# Acute insulin response of phosphorylation in TNF-treated mouse 3T3-L1 adipocytes [1-158 of 635]

Cultured mouse 3T3-L1 adipocytes were made insulin resistant by exposure to the inflammatory cytokine TNF, then serum-starved and given 100 nM insulin or vehicle for 10 minutes. Phosphopeptides were enriched from whole-cell digests and quantified label-free. TNF is raised in obese adipose tissue and impairs insulin signalling in fat cells.

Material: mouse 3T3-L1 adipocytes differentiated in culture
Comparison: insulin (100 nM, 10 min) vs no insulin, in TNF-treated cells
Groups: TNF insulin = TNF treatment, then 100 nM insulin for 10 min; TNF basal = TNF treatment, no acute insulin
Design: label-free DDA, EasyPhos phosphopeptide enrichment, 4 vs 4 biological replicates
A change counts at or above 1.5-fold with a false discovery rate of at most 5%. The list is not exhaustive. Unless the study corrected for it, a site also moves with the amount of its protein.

Of 15263 phosphorylation sites tested, 524 were higher and 111 lower in “TNF insulin” than in “TNF basal”.

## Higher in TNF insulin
Symbol	Residue	Accession	Protein name	Fold	Replicates agreeing	q
Rps6	S235	P62754	Small ribosomal subunit protein eS6	91-fold	4/4	0.0003
Raph1	S861	F2Z3U3	Ras association (RalGDS/AF-6) and pleckstrin homology domains 1	69-fold	4/4	0.002
Tpr	T2201	F6ZDS4	Nucleoprotein TPR	67-fold	3/3	0.03
Rps6	S240	P62754	Small ribosomal subunit protein eS6	54-fold	4/4	0.0001
Tbc1d5	S582	Q80XQ2	TBC1 domain family member 5	54-fold	4/4	0.01
Pde3b	S536	Q61409	cGMP-inhibited 3',5'-cyclic phosphodiesterase 3B	40-fold	4/4	0.0003
Numa1	S1974	E9Q7G0	Nuclear mitotic apparatus protein 1	38-fold	4/4	0.0002
Eif4ebp2	T70	P70445	Eukaryotic translation initiation factor 4E-binding protein 2	37-fold	4/4	6e-05
Rps6	S236	P62754	Small ribosomal subunit protein eS6	34-fold	4/4	0.0001
Pfkfb3	S507	A7UAK5	6-phosphofructo-2-kinase/fructose-2, 6-biphosphatase 3 splice variant 2	32-fold	4/4	0.008
Afdn	S1795	Q9QZQ1	Afadin	30-fold	4/4	0.0001
Pdcd4	S76	Q61823	Programmed cell death protein 4	29-fold	4/4	0.0002
Lrrc8d	S251	Q8BGR2	Volume-regulated anion channel subunit LRRC8D	26-fold	3/3	0.02
Ulk1	S614	O70405	Serine/threonine-protein kinase ULK1	23-fold	4/4	0.001
Zdhhc5	S395	Q8VDZ4	Palmitoyltransferase ZDHHC5	21-fold	3/3	0.02
Ahnak	S5630	E9Q616	AHNAK nucleoprotein	21-fold	4/4	0.02
Plekhg3	S1136	Q4VAC9	Pleckstrin homology domain-containing family G member 3	19-fold	4/4	0.0002
Akt1s1	T247	Q9D1F4	Proline-rich AKT1 substrate 1	19-fold	4/4	6e-05
Pde3b	S420	Q61409	cGMP-inhibited 3',5'-cyclic phosphodiesterase 3B	19-fold	3/3	0.0008
Mrtfb	S66	P59759	Myocardin-related transcription factor B	18-fold	4/4	0.001
Rps6kb1	S427	Q8BSK8	Ribosomal protein S6 kinase beta-1	18-fold	4/4	0.008
Gab2	S532	Q9Z1S8	GRB2-associated-binding protein 2	17-fold	4/4	0.03
Hbs1l	S63	Q69ZS7	HBS1-like protein	17-fold	4/4	0.03
Mapk3	Y205	Q63844	Mitogen-activated protein kinase 3	16-fold	4/4	7e-05
Irs2	S362	P81122	Insulin receptor substrate 2	16-fold	4/4	0.0001
Clmp	T363	Q8R373	CXADR-like membrane protein	16-fold	4/4	0.01
Tbc1d4	S595	Q8BYJ6	TBC1 domain family member 4	15-fold	4/4	0.0004
Mapk1	Y185	P63085	Mitogen-activated protein kinase 1	15-fold	4/4	0.0002
Irs1	S632	P35569	Insulin receptor substrate 1	14-fold	4/4	0.004
Gga2	S418	Q6P5E6	ADP-ribosylation factor-binding protein GGA2	14-fold	4/4	0.001
Foxo1	S316	Q9R1E0	Forkhead box protein O1	14-fold	4/4	0.0007
Pxn	S137	Q8VI36	Paxillin	14-fold	4/4	0.01
Ubap1	S146	Q8BH48	Ubiquitin-associated protein 1	14-fold	4/4	0.0003
Bod1l	S1470	E9Q6J5	Biorientation of chromosomes in cell division protein 1-like 1	14-fold	4/4	0.005
Hdgfl2	S450	Q3UMU9	Hepatoma-derived growth factor-related protein 2	14-fold	4/4	0.0001
Acaca	S5	Q5SWU9	Acetyl-CoA carboxylase 1	14-fold	4/4	0.0007
Cnst	S36	Q8CBC4	Consortin	13-fold	3/3	0.01
Arfip2	S72	Q8K221	Arfaptin-2	13-fold	4/4	0.0007
Cdc42ep2	S101	Q8JZX9	Cdc42 effector protein 2	13-fold	4/4	0.0003
Cux1	S1467	P53564	Homeobox protein cut-like 1	13-fold	4/4	0.003
Dbndd2	S117	Q9CRD4	Dysbindin domain-containing protein 2	13-fold	4/4	0.001
Irs1	Y608	P35569	Insulin receptor substrate 1	13-fold	4/4	0.001
Maf1	S75	Q9D0U6	Repressor of RNA polymerase III transcription MAF1 homolog	13-fold	4/4	0.0002
Pde3b	S296	Q61409	cGMP-inhibited 3',5'-cyclic phosphodiesterase 3B	13-fold	4/4	0.0006
Tent4b	S44	Q68ED3	Terminal nucleotidyltransferase 4B	12-fold	2/2	0.01
Riox1	S107	Q9JJF3	Ribosomal oxygenase 1	12-fold	4/4	0.0007
Iws1	S667	Q8C1D8	Protein IWS1 homolog	12-fold	4/4	0.0002
Cdkn2aip	S124	Q8BI72	CDKN2A-interacting protein	12-fold	4/4	0.0007
Dennd4c	S1221	A6H8H2	DENN domain-containing protein 4C	12-fold	4/4	0.003
Tlr9	S423	Q9EQU3	Toll-like receptor 9	12-fold	4/4	0.0008
Rhbdf2	S298	Q80WQ6	Inactive rhomboid protein 2	12-fold	4/4	0.0008
Acly	S455	Q91V92	ATP-citrate synthase	12-fold	4/4	0.0009
Rps6kb1	S441 and/or T444	Q8BSK8	Ribosomal protein S6 kinase beta-1	12-fold	4/4	0.006
Znf106	S470	O88466	Zinc finger protein 106	12-fold	4/4	0.002
Tent4b	S48	Q68ED3	Terminal nucleotidyltransferase 4B	11-fold	3/3	0.004
Fnbp1	S346	Q80TY0	Formin-binding protein 1	11-fold	3/3	0.04
Wdr81	S1570	Q5ND34	WD repeat-containing protein 81	11-fold	4/4	0.008
Ppp1r13l	S187	Q5I1X5	RelA-associated inhibitor	11-fold	4/4	0.003
Ulk1	S450	O70405	Serine/threonine-protein kinase ULK1	11-fold	4/4	0.0002
Tpr	S2223	F6ZDS4	Nucleoprotein TPR	11-fold	4/4	0.0002
Irs1	S310	P35569	Insulin receptor substrate 1	11-fold	4/4	0.04
Pdcd4	S457	Q61823	Programmed cell death protein 4	11-fold	4/4	7e-05
Atf7	T326	Q8R0S1	Cyclic AMP-dependent transcription factor ATF-7	11-fold	4/4	0.0007
Rhbdf2	S295	Q80WQ6	Inactive rhomboid protein 2	11-fold	4/4	0.0008
Arhgap35	S589	Q91YM2	Rho GTPase-activating protein 35	11-fold	4/4	0.001
Tjp1	S899	P39447	Tight junction protein 1	11-fold	3/3	0.01
Slc9a1	S707	Q61165	Sodium/hydrogen exchanger 1	11-fold	4/4	0.006
Ankle2	S820	Q6P1H6	Ankyrin repeat and LEM domain-containing protein 2	11-fold	4/4	7e-05
Plekhg3	S1141	Q4VAC9	Pleckstrin homology domain-containing family G member 3	10-fold	4/4	0.0002
Amfr	S542	Q9R049	E3 ubiquitin-protein ligase AMFR	10-fold	4/4	0.001
Ehbp1l1	S1460	Q99MS7	EH domain-binding protein 1-like protein 1	10-fold	4/4	0.0007
Irs1	S498	P35569	Insulin receptor substrate 1	10-fold	4/4	0.001
Irf2bp2	T375	E9Q1P8	Interferon regulatory factor 2-binding protein 2	9.7-fold	4/4	0.006
Spag7	S219	Q7TNE3	Sperm-associated antigen 7	9.5-fold	4/4	0.0002
Irf2bp2	T377	E9Q1P8	Interferon regulatory factor 2-binding protein 2	9.5-fold	4/4	0.007
Birc2	S153	Q62210	Baculoviral IAP repeat-containing protein 2	9.4-fold	4/4	0.003
Hdgf	S107	P51859	Hepatoma-derived growth factor	9.4-fold	4/4	0.0002
Tent4b	S50	Q68ED3	Terminal nucleotidyltransferase 4B	9.4-fold	3/3	0.02
Gsk3a	S21	Q2NL51	Glycogen synthase kinase-3 alpha	9.3-fold	4/4	0.0001

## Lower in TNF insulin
Gene	Residue	Accession	Description	Fold	Replicates agreeing	q
Akap12	S631	Q9WTQ5	A-kinase anchor protein 12	350-fold	4/4	0.03
Xrn2	T478	Q9DBR1	5'-3' exoribonuclease 2	16-fold	2/2	0.02
Ikzf5	S312	Q8BU00	Zinc finger protein Pegasus	16-fold	2/2	0.02
Vps50	S559	Q8CI71	Syndetin	9.4-fold	3/3	0.03
Phldb1	S374	Q6PDH0	Pleckstrin homology-like domain family B member 1	9.4-fold	2/2	0.01
Irs1	S530	P35569	Insulin receptor substrate 1	9.3-fold	4/4	0.04
Irs1	T528	P35569	Insulin receptor substrate 1	9.3-fold	4/4	0.04
Tcea1	S97	P10711	Transcription elongation factor A protein 1	8.8-fold	4/4	0.007
Tcea1	S96	P10711	Transcription elongation factor A protein 1	8.2-fold	4/4	0.0005
Sorbs1	T51	Q62417	Sorbin and SH3 domain-containing protein 1	8.2-fold	4/4	0.002
Atn1	S73	O35126	Atrophin-1	5.9-fold	4/4	0.03
Hbp1	S380	Q8R316	HMG box-containing protein 1	5.6-fold	4/4	0.03
Caskin2	T925	Q8VHK1	Caskin-2	5.3-fold	3/3	0.05
Sorbs1	T1207	Q62417	Sorbin and SH3 domain-containing protein 1	5.3-fold	4/4	0.006
Cdc42bpb	S1688	Q7TT50	Serine/threonine-protein kinase MRCK beta	4.8-fold	4/4	0.05
Plec	S4633	Q9QXS1	Plectin	4-fold	4/4	0.03
Serbp1	S252	Q9CY58	SERPINE1 mRNA-binding protein 1	3.8-fold	3/3	0.01
Irf2bpl	S204	Q8K3X4	Probable E3 ubiquitin-protein ligase IRF2BPL	3.5-fold	4/4	0.01
Irf2bpl	T203	Q8K3X4	Probable E3 ubiquitin-protein ligase IRF2BPL	3.5-fold	4/4	0.01
Srrm2	S1067	Q8BTI8	Serine/arginine repetitive matrix protein 2	3.5-fold	4/4	0.05
Palm	T141 and/or T145	Q9Z0P4	Paralemmin-1	3.4-fold	4/4	0.0006
Nfia	S310	Q02780	Nuclear factor 1 A-type	3.4-fold	4/4	0.003
Fkbp15	S317	Q6P9Q6	FK506-binding protein 15	3.4-fold	4/4	0.03
Eif4ebp1	T40	Q60876	Eukaryotic translation initiation factor 4E-binding protein 1	3.3-fold	2/2	0.04
Nrip1	S799	Q8CBD1	Nuclear receptor-interacting protein 1	3.2-fold	4/4	0.02
Arhgef17	S381	Q80U35	Rho guanine nucleotide exchange factor 17	3.2-fold	2/2	0.03
Fez2	Y204	Q6TYB5	Fasciculation and elongation protein zeta-2	3.1-fold	4/4	0.04
Plin1	S410	Q8CGN5	Perilipin-1	3.1-fold	4/4	0.009
Irs1	S336	P35569	Insulin receptor substrate 1	3-fold	4/4	0.003
Mrgbp	S191	Q9DAT2	MRG/MORF4L-binding protein	3-fold	4/4	0.002
Ensa	S109	P60840	Alpha-endosulfine	3-fold	4/4	0.01
Plin1	S81	Q8CGN5	Perilipin-1	2.9-fold	4/4	0.01
Depdc5	S1043	P61460	GATOR1 complex protein DEPDC5	2.8-fold	3/3	0.04
Irs2	S615	P81122	Insulin receptor substrate 2	2.8-fold	3/3	0.03
Zranb2	S293	Q9R020	Zinc finger Ran-binding domain-containing protein 2	2.8-fold	4/4	0.008
Tanc1	S64	Q0VGY8	Protein TANC1	2.8-fold	4/4	0.01
Tanc1	S63	Q0VGY8	Protein TANC1	2.8-fold	4/4	0.01
Kank2	T14 and/or S19	Q8BX02	KN motif and ankyrin repeat domain-containing protein 2	2.8-fold	4/4	0.002
Mid1ip1	S78	Q9CQ20	Mid1-interacting protein 1	2.8-fold	3/3	0.02
Lipe	S651	P54310	Hormone-sensitive lipase	2.8-fold	4/4	0.05
Lrrfip1	S84	Q3UZ39	Leucine-rich repeat flightless-interacting protein 1	2.7-fold	4/4	0.02
Phldb1	T518	Q6PDH0	Pleckstrin homology-like domain family B member 1	2.6-fold	4/4	0.002
Gtf2f1	S433	Q3THK3	General transcription factor IIF subunit 1	2.6-fold	4/4	0.006
Rrbp1	S187	Q99PL5	Ribosome-binding protein 1	2.6-fold	4/4	0.0009
Rbsn	S225	Q80Y56	Rabenosyn-5	2.6-fold	4/4	0.02
Srrm2	S1064	Q8BTI8	Serine/arginine repetitive matrix protein 2	2.6-fold	4/4	0.02
Eif4g1	S1081	Q6NZJ6	Eukaryotic translation initiation factor 4 gamma 1	2.5-fold	3/3	0.04
Slain2	S350	Q8CI08	SLAIN motif-containing protein 2	2.5-fold	4/4	0.03
Agfg1	T177	Q8K2K6	Arf-GAP domain and FG repeat-containing protein 1	2.5-fold	4/4	0.002
Srrm1	S784	Q52KI8	Serine/arginine repetitive matrix protein 1	2.5-fold	4/4	0.003
Sufu	S346	Q9Z0P7	Suppressor of fused homolog	2.5-fold	4/4	0.03
Cep170	S1040	Q6A065	Centrosomal protein of 170 kDa	2.5-fold	4/4	0.03
Znf609	T360	Q8BZ47	Zinc finger protein 609	2.5-fold	4/4	0.01
Brd8	S456	Q8R3B7	Bromodomain-containing protein 8	2.5-fold	4/4	0.003
Tnks1bp1	S429	P58871	182 kDa tankyrase-1-binding protein	2.5-fold	4/4	0.008
Bet1	S48	O35623	BET1 homolog	2.5-fold	3/3	0.05
Map3k7	S427	Q62073	Mitogen-activated protein kinase kinase kinase 7	2.4-fold	4/4	0.03
Cep170	T1044	Q6A065	Centrosomal protein of 170 kDa	2.4-fold	4/4	0.02
MGI:2138299	S189	Q922M7	Ashwin	2.4-fold	4/4	0.002
Tns1	S1062	E9Q0S6	Tensin-1	2.3-fold	4/4	0.04
Apbb2	S330	Q9DBR4	Amyloid beta precursor protein binding family B member 2	2.3-fold	4/4	0.008
Cdc42bpa	S1697	Q3UU96	Serine/threonine-protein kinase MRCK alpha	2.3-fold	3/3	0.04
Sh2d3c	S22	Q9QZS8	SH2 domain-containing protein 3C	2.3-fold	4/4	0.04
Cic	S2284	Q924A2	Protein capicua homolog	2.3-fold	4/4	0.01
Synpo	T547	Q8CC35	Synaptopodin	2.3-fold	4/4	0.02
Kif13b	S1798	A0A286YCV9	Kinesin family member 13B	2.2-fold	4/4	0.005
Sh3pxd2a	S1034	O89032	SH3 and PX domain-containing protein 2A	2.2-fold	4/4	0.005
Pbx2	S330	O35984	Pre-B-cell leukemia transcription factor 2	2.2-fold	4/4	0.004
Tsc22d4	T57	Q9EQN3	TSC22 domain family protein 4	2.2-fold	4/4	0.007
Tex2	S294	Q6ZPJ0	Testis-expressed protein 2	2.2-fold	4/4	0.01
Map9	S414	Q3TRR0	Microtubule-associated protein 9	2.2-fold	4/4	0.05
Zranb2	S290	Q9R020	Zinc finger Ran-binding domain-containing protein 2	2.1-fold	4/4	0.03
Zranb2	S294	Q9R020	Zinc finger Ran-binding domain-containing protein 2	2.1-fold	4/4	0.03
Iws1	T672	Q8C1D8	Protein IWS1 homolog	2.1-fold	4/4	0.02
Phldb1	S378	Q6PDH0	Pleckstrin homology-like domain family B member 1	2.1-fold	4/4	0.01
Prune2	T585	Q52KR3	Protein prune homolog 2	2.1-fold	4/4	0.05
Slain2	S392	Q8CI08	SLAIN motif-containing protein 2	2.1-fold	4/4	0.02
Inpp5f	S946	Q8CDA1	Phosphatidylinositide phosphatase SAC2	2.1-fold	3/3	0.04
Afap1l2	S484	Q5DTU0	Actin filament-associated protein 1-like 2	2.1-fold	3/3	0.04

Ribosomal protein S6, 4E-BP2, S6 kinase 1, PRAS40, Pde3b, Tbc1d4 and ERK1/2 activation loops lead the increases, showing that the main insulin pathways still respond. Among the decreases are several IRS1 serine and threonine sites.